# Mesocricetus auratus Dephospho-CoA kinase domain-containing protein (Dcakd)

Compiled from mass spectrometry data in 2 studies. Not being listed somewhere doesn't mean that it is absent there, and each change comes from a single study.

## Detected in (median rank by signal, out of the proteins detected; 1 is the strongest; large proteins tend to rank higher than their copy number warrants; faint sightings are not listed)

- inferior colliculus [#1700 of 5000 (1 study)]
- BHK-21 cells [#2800 of 7000 (1 study)]

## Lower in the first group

- 4 °C cold exposure vs 37 °C [hamster BHK-21 fibroblast cells]: 1.3x (n=4)